== Mesocricetus auratus O-acetyl-ADP-ribose deacetylase MACROD1 isoform X2 (Macrod1) [A0A1U7Q672] ==

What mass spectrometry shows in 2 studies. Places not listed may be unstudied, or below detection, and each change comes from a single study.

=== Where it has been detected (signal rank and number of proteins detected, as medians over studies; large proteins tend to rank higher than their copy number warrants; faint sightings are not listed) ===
  inferior colliculus; rank 1900 of 5000 (1 study)
  BHK-21 cells; rank 4700 of 7000 (1 study)

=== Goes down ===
  4 °C cold exposure vs 37 °C — hamster BHK-21 fibroblast cells — 2.2-fold (n=4)